## Homo sapiens SCO1 – Protein SCO1 homolog, mitochondrial (entries 1 to 245 of 737)

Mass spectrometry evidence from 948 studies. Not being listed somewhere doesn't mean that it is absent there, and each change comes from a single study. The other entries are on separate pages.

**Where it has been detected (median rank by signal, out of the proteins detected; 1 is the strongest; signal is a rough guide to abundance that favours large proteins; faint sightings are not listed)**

- induced hepatocytes — rank 170 of 5900 (1 study)
- colon goblet cells — rank 470 of 6800 (1 study)
- transplanted colon organoids — rank 430 of 4700 (1 study)
- interventricular septum — rank 480 of 5400 (1 study)
- QBI-293 cells — rank 550 of 7000 (1 study)
- NBL-S cells — rank 440 of 3900 (1 study)
- skin tumor — rank 630 of 6500 (1 study)
- prostate cancer cells — rank 890 of 7100 (3 studies, 780 to 2600)
- prostate cancer organoids — rank 930 of 7100 (1 study)
- imBMEP-A cells — rank 680 of 3500 (1 study)
- primary hepatocytes — rank 810 of 4900 (3 studies, 800 to 940)
- left ventricle myocardium — rank 640 of 2700 (2 studies, 510 to 770)
- heart left ventricle — rank 920 of 5500 (3 studies, 620 to 950)
- C3A cells — rank 760 of 3400 (1 study)
- LP-1 cells — rank 1200 of 8100 (1 study)
- hepatocyte-like cells — rank 760 of 3300 (1 study)
- jejunal mucosa — rank 1100 of 6400 (1 study)
- stem cell-derived islets — rank 940 of 4700 (1 study)
- diffuse intrinsic pontine glioma cells — rank 710 of 2600 (1 study)
- NCI-H23 cells — rank 1000 of 5400 (2 studies, 780 to 1300)
- cardiac microtissues — rank 760 of 2800 (1 study)
- colorectal adenoma — rank 1100 of 6300 (2 studies, 840 to 1400)
- SF188 cells — rank 760 of 2800 (1 study)
- NUGC-4 cells — rank 700 of 2300 (1 study)
- HLE-B3 cells — rank 1000 of 4600 (1 study)
- cancer cell lines — rank 1300 of 7300 (1 study)
- left ventricle — rank 1100 of 5000 (5 studies, 640 to 1100)
- myocardium — rank 820 of 2800 (1 study)
- iPSC-derived cardioids — rank 1100 of 4600 (1 study)
- right ventricle myocardium — rank 800 of 2600 (1 study)
- adrenal medulla — rank 770 of 2400 (1 study)
- H1975 cells — rank 860 of 3000 (1 study)
- KYSE-270 cells — rank 1400 of 8300 (1 study)
- neural progenitor cells — rank 1400 of 7500 (2 studies, 910 to 1800)
- occipital cortex — rank 980 of 3800 (1 study)
- LNCaP cells — rank 1200 of 6100 (6 studies, 940 to 3400)
- OPM-2 cells — rank 1400 of 8100 (1 study)
- cerebral cortex — rank 1200 of 5500 (5 studies, 720 to 2600)
- H1944 cells — rank 840 of 2700 (1 study)
- HSC-6 cells — rank 930 of 3200 (1 study)
- bone marrow — rank 1000 of 3800 (2 studies, 960 to 1100)
- liver spheroids — rank 990 of 3600 (2 studies, 820 to 1200)
- Merkel cell carcinoma xenograft tumor (Homo sapiens with Mus musculus) — rank 1700 of 11000 (1 study)
- A549 cells (Homo sapiens with Influenza B virus) — rank 1200 of 5300 (1 study)
- left atrium — rank 1200 of 5300 (1 study)
- BxPC-3 cells — rank 970 of 3400 (2 studies)
- MKN45 cells — rank 830 of 2400 (1 study)
- type 1 skeletal muscle fibers — rank 730 of 1900 (1 study)
- astrocytes (Homo sapiens with Severe acute respiratory syndrome coronavirus 2) — rank 1300 of 5600 (1 study)
- EBC-1 cells — rank 1200 of 5000 (2 studies, 940 to 1500)
- astrocytes (Homo sapiens with Human immunodeficiency virus 1 with Severe acute respiratory syndrome coronavirus 2) — rank 1300 of 5600 (1 study)
- Burkitt lymphoma tumor — rank 1200 of 4900 (1 study)
- temporal lobe — rank 1100 of 3800 (1 study)
- AGS cells — rank 1200 of 5300 (3 studies, 1100 to 2500)
- A549-ACE2 cells (Homo sapiens with Severe acute respiratory syndrome-related coronavirus) — rank 1300 of 5700 (1 study)
- temporal cortex — rank 1200 of 4800 (2 studies, 880 to 1500)
- VCaP cells — rank 1400 of 6300 (2 studies, 960 to 1800)
- SK-MEL-2 cells — rank 1400 of 6600 (1 study)
- Huh7 cells (Homo sapiens with MERS coronavirus) — rank 1400 of 6900 (1 study)
- type 2 skeletal muscle fibers — rank 760 of 1900 (1 study)
- DU145 cells — rank 1400 of 6200 (2 studies, 1100 to 1700)
- proximal tubular epithelial cells — rank 1400 of 6400 (1 study)
- HEK293 cells — rank 1400 of 6200 (38 studies, middle half 780 to 2100)
- rectal cancer — rank 1100 of 4000 (1 study)
- cultured adipocytes — rank 1400 of 6000 (1 study)
- ChiPS4 cells — rank 1100 of 3900 (1 study)
- limbal epithelial stem cells — rank 1200 of 4100 (1 study)
- hepatic progenitor cells — rank 1100 of 3400 (1 study)
- heart — rank 1100 of 3500 (4 studies, 430 to 1800)
- NCI-H292 cells — rank 1400 of 6000 (1 study)
- HEK293T cells (Homo sapiens with Severe acute respiratory syndrome coronavirus 2) — rank 1300 of 5200 (1 study)
- LS180 cells — rank 1900 of 11000 (1 study)
- craniopharyngioma — rank 1300 of 5300 (1 study)
- NLF cells — rank 1100 of 3600 (1 study)
- HepaRG cells — rank 880 of 2200 (3 studies, 580 to 1200)
- colon organoids — rank 1400 of 5400 (2 studies, 540 to 2200)
- SCC-25 cells — rank 1100 of 3300 (1 study)
- myotubes — rank 1100 of 3700 (2 studies, 1000 to 1300)
- subcutaneous adipose tissue — rank 1300 of 4800 (2 studies, 940 to 1700)
- OVCAR-8 cells — rank 1500 of 6000 (1 study)
- hepatocytes — rank 1100 of 3500 (7 studies, 860 to 1600)
- sensorimotor cortex — rank 1100 of 3200 (1 study)
- peripheral blood leukocytes — rank 1200 of 4100 (1 study)
- RH36 cells — rank 1300 of 4300 (1 study)
- middle temporal gyrus — rank 1100 of 3200 (1 study)
- mobilized peripheral blood CD34+ cells — rank 1800 of 8300 (1 study)
- AMO-1 cells — rank 1400 of 5300 (1 study)
- adrenal gland — rank 1400 of 4900 (2 studies, 1000 to 1700)
- EGI-1 cells — rank 1500 of 5800 (1 study)
- KM12C cells — rank 1600 of 6800 (1 study)
- prostate tumor orthograft (Homo sapiens with Mus musculus) — rank 1100 of 3000 (1 study)
- OECM-1 cells — rank 1600 of 6700 (1 study)
- endometrium — rank 1200 of 4000 (1 study)
- bone marrow plasma cells — rank 1400 of 4900 (2 studies, 840 to 1900)
- OMM2.3 cells — rank 1100 of 3300 (1 study)
- NCI-H2030 cells — rank 1500 of 5600 (2 studies, 1200 to 1800)
- H460 cells — rank 1400 of 4800 (2 studies, 710 to 2100)
- NCI-H1975 cells — rank 1500 of 5500 (2 studies, 1400 to 1500)
- SU-DIPGXIII cells — rank 1000 of 2600 (1 study)
- A2780 cells — rank 1700 of 7300 (3 studies, 1600 to 3100)
- pericytes (Homo sapiens with Severe acute respiratory syndrome coronavirus 2) — rank 1600 of 6500 (1 study)
- induced pluripotent stem cells — rank 1700 of 7300 (17 studies, middle half 1300 to 2400)
- LX-2 cells — rank 1700 of 7300 (2 studies, 1200 to 2300)
- leukemic stem/progenitor cells — rank 1800 of 7800 (1 study)
- trophectoderm-like cells — rank 1900 of 8600 (1 study)
- SK-MEL-147 cells — rank 1800 of 8000 (1 study)
- 143B cells — rank 1400 of 4500 (1 study)
- astrocytes — rank 1600 of 5600 (1 study)
- pancreatic islets — rank 1600 of 5800 (2 studies, 1500 to 1700)
- KM12SM cells — rank 1700 of 6700 (1 study)
- Panc-1 cells — rank 1700 of 6600 (5 studies, 1100 to 4000)
- epithelial cells — rank 1100 of 2900 (1 study)
- liver microtissues — rank 760 of 1300 (1 study)
- pancreatic cancer cells — rank 1700 of 6300 (3 studies, 1500 to 3400)
- B cells — rank 1500 of 4900 (2 studies, 700 to 2300)
- Huh7 xenograft tumor (Homo sapiens with Mus musculus) — rank 1400 of 4400 (1 study)
- SW620 cells — rank 1700 of 6500 (5 studies, 1300 to 2600)
- DAOY cells — rank 1600 of 5900 (2 studies, 1200 to 2100)
- SEM cells — rank 1900 of 8100 (1 study)
- MUTZ-3 cells — rank 1400 of 4200 (1 study)
- 293T cells — rank 1600 of 5400 (2 studies, 1100 to 2100)
- pericytes (Homo sapiens with Human immunodeficiency virus 1 with Severe acute respiratory syndrome coronavirus 2) — rank 1700 of 6500 (1 study)
- H4 neuroglioma cells — rank 1300 of 3500 (1 study)
- Hs 578T cells — rank 1600 of 5800 (1 study)
- bronchoalveolar lavage fluid — rank 1500 of 4600 (1 study)
- MIA PaCa-2 cells — rank 1600 of 5600 (10 studies, middle half 1200 to 2300)
- jejunal enterocytes — rank 1700 of 6200 (1 study)
- KCNR cells — rank 2000 of 8700 (1 study)
- cardiac organoids — rank 1600 of 5200 (2 studies, 1300 to 1800)
- osteosarcoma cells — rank 1800 of 7100 (1 study)
- kidney — rank 1200 of 3200 (3 studies, 660 to 1500)
- muscle-tendon tissue — rank 1200 of 3000 (1 study)
- brainstem organoids — rank 1200 of 3000 (1 study)
- A549 cells (Homo sapiens with Human adenovirus C serotype 5) — rank 1600 of 5600 (1 study)
- aortic valve — rank 1400 of 3800 (1 study)
- keratinocytes — rank 1400 of 4100 (6 studies, 860 to 2600)
- MV4-11 cells — rank 1800 of 6300 (6 studies, 1200 to 2500)
- SK-N-SH cells — rank 1300 of 3300 (1 study)
- A549 cells — rank 1800 of 6500 (24 studies, middle half 1100 to 2500)
- iPSC-derived cardiomyocytes — rank 1700 of 6000 (5 studies, 890 to 1900)
- BT-549 cells — rank 1800 of 7000 (3 studies, 1000 to 4000)
- RCC4 cells — rank 1800 of 6300 (1 study)
- vertebra bone marrow — rank 1600 of 5400 (1 study)
- occipital artery — rank 1400 of 4200 (1 study)
- skeletal muscle fibers — rank 970 of 1900 (4 studies, 400 to 1700)
- H1299 cells — rank 1900 of 7300 (3 studies, 1800 to 1900)
- exocrine pancreas — rank 1700 of 5800 (2 studies, 1500 to 1900)
- Huh7 cells — rank 1900 of 7300 (10 studies, middle half 1500 to 2300)
- LGG275 astrocytoma cells — rank 1600 of 5300 (1 study)
- colorectal cancer organoids — rank 1800 of 6200 (3 studies, 1300 to 3400)
- giant cell tumor of bone cells — rank 1900 of 7000 (1 study)
- kidney cortex — rank 1500 of 4600 (2 studies, 1300 to 1700)
- right atrium — rank 1600 of 5200 (2 studies, 1100 to 2200)
- organotypic epidermis — rank 1900 of 6700 (1 study)
- high-grade glioma — rank 1500 of 4600 (1 study)
- microglia — rank 1900 of 7200 (1 study)
- HPAF-II cells — rank 1300 of 3400 (2 studies, 710 to 2000)
- MCF10A cells — rank 1700 of 5600 (9 studies, middle half 970 to 2000)
- KURAMOCHI cells — rank 1600 of 5100 (1 study)
- MD55A3 cells — rank 2000 of 7700 (1 study)
- SQ20B cells — rank 1300 of 3200 (1 study)
- HAP1 cells — rank 2000 of 7100 (11 studies, middle half 1800 to 3300)
- liver — rank 1600 of 4800 (16 studies, middle half 1300 to 2300)
- HT-29 cells — rank 2100 of 8300 (4 studies, 1300 to 3100)
- HEK293T cells — rank 1700 of 5600 (33 studies, middle half 1500 to 2500)
- endothelial colony forming cells — rank 2100 of 8300 (1 study)
- skin fibroblasts — rank 1600 of 4400 (5 studies, 1300 to 3500)
- intrahepatic cholangiocarcinoma cell lines — rank 1200 of 2700 (1 study)
- alveolar type 2 epithelial cells — rank 1200 of 2600 (1 study)
- 293T cells (Homo sapiens with Severe acute respiratory syndrome coronavirus 2) — rank 2100 of 7600 (1 study)
- iPSC-derived microglia — rank 1900 of 6500 (3 studies, 1100 to 4300)
- H441 cells — rank 2100 of 7700 (2 studies, 1900 to 2300)
- SH-SY5Y cells — rank 2100 of 7500 (13 studies, middle half 1500 to 3500)
- iPSC-derived macrophages — rank 1700 of 5300 (3 studies, 1600 to 2100)
- monocyte-derived macrophages — rank 1800 of 5700 (7 studies, 1000 to 3000)
- Expi293F cells — rank 1400 of 3400 (1 study)
- CD8+ CAR-T cells — rank 1900 of 6400 (1 study)
- parietal cortex — rank 1500 of 3700 (1 study)
- A375 cells — rank 1800 of 5900 (12 studies, middle half 1500 to 3500)
- DLD-1 cells — rank 1800 of 5600 (6 studies, 1200 to 2600)
- B-ALL cells — rank 1000 of 1800 (1 study)
- SU.86.86 cells — rank 2200 of 7900 (1 study)
- BLM cells — rank 2100 of 7700 (1 study)
- anterior lens capsule — rank 1800 of 5500 (1 study)
- MelJuSo cells — rank 1700 of 5000 (2 studies, 1400 to 2100)
- U-87 MG cells — rank 1800 of 5200 (4 studies, 1700 to 1900)
- A549 cells (Homo sapiens with Influenza A virus) — rank 2100 of 7100 (4 studies, 1300 to 2300)
- RKO cells — rank 1900 of 6100 (6 studies, 1400 to 4300)
- OCI-AML2 cells — rank 1800 of 5200 (2 studies, 1500 to 2100)
- coronary artery endothelial cells — rank 1700 of 4800 (1 study)
- HaCaT cells — rank 1700 of 4900 (6 studies, 720 to 3300)
- HepG2 cells — rank 1900 of 5800 (19 studies, middle half 1400 to 2200)
- THP-1 macrophages — rank 1900 of 5500 (2 studies, 1300 to 2400)
- glioma stem cells — rank 2300 of 8500 (2 studies, 2100 to 2500)
- SW1463 cells — rank 2300 of 8600 (1 study)
- BE(2)-C cells — rank 2200 of 7400 (1 study)
- MCF-7 cells — rank 1900 of 5900 (19 studies, middle half 1500 to 2200)
- fibroblasts (Homo sapiens with Human betaherpesvirus 5) — rank 2100 of 6900 (1 study)
- CHLA-266 cells — rank 1300 of 2700 (1 study)
- patient-derived tumoroids — rank 2100 of 6600 (1 study)
- T47D cells — rank 1900 of 5600 (5 studies, 1200 to 3000)
- ERα-CALUX cells — rank 1700 of 4700 (1 study)
- AML cells — rank 2000 of 6000 (3 studies, 470 to 2000)
- intestinal epithelial cell monolayers — rank 1900 of 5500 (1 study)
- 22Rv1 cells — rank 1800 of 5100 (8 studies, middle half 1500 to 2800)
- frontal cortex — rank 1600 of 3900 (4 studies, 1300 to 3700)
- liver sinusoidal endothelial cells — rank 2100 of 6800 (1 study)
- MO3.13 cells — rank 1200 of 2200 (2 studies, 790 to 1600)
- Jurkat cells — rank 2100 of 6500 (10 studies, middle half 1800 to 2600)
- amniotic fluid cells — rank 1300 of 2700 (1 study)
- SK-N-SH cells (Homo sapiens with West Nile virus) — rank 1500 of 3200 (1 study)
- gastric cancer cell lines — rank 2200 of 7500 (1 study)
- soleus muscle — rank 1800 of 4700 (2 studies, 1100 to 2500)
- cultured cancer cells — rank 2400 of 8300 (1 study)
- HMC3 cells — rank 2300 of 8100 (2 studies, 510 to 4200)
- SK-N-SH cells (Homo sapiens with Japanese encephalitis virus) — rank 1500 of 3200 (1 study)
- colon mucosa — rank 1500 of 3300 (3 studies, 1200 to 2100)
- lung tumor — rank 1900 of 5100 (4 studies, 1500 to 2300)
- SK-N-SH cells (Homo sapiens with Severe acute respiratory syndrome coronavirus 2) — rank 1800 of 4600 (1 study)
- C-28/I2 cells — rank 1600 of 3800 (1 study)
- JSQ-3 cells — rank 1500 of 3300 (1 study)
- A549-ACE2 cells — rank 2000 of 5700 (3 studies, 1200 to 3600)
- VL-17A cells — rank 2100 of 6100 (1 study)
- pericytes — rank 2100 of 6500 (1 study)
- A549-ACE2 cells (Homo sapiens with Severe acute respiratory syndrome coronavirus 2) — rank 2000 of 5700 (3 studies, 1200 to 3600)
- lung — rank 2300 of 7300 (4 studies, 1600 to 4000)
- skeletal muscle — rank 1500 of 3000 (9 studies, middle half 930 to 1800)
- jejunal enteroids — rank 2200 of 6700 (1 study)
- CA1 region of hippocampus — rank 2000 of 5300 (1 study)
- SD-1 cells — rank 2000 of 5700 (1 study)
- prefrontal cortex — rank 2500 of 8500 (1 study)
- Mast97 cells — rank 2500 of 8700 (1 study)
- 1321N1 cells — rank 2800 of 11000 (1 study)
- SET-2 cells — rank 2100 of 5900 (1 study)
- granulosa cells — rank 1700 of 4000 (4 studies, 990 to 3100)
- IMR-90 cells — rank 2300 of 7500 (1 study)
- SIG-M5 cells — rank 2100 of 5800 (1 study)
- placental villi — rank 1500 of 3200 (1 study)
- HEL92.1.7 cells — rank 2100 of 5800 (1 study)
- entorhinal cortex — rank 1900 of 4800 (1 study)
- enteroids — rank 2200 of 6300 (1 study)
- perirhinal cortex — rank 1900 of 4900 (1 study)
- RD cells — rank 2400 of 7700 (2 studies, 2100 to 2700)
- NIH:OVCAR-3 cells — rank 1900 of 4900 (1 study)
- Huh7 cells (Homo sapiens with Severe acute respiratory syndrome coronavirus 2) — rank 2400 of 7600 (1 study)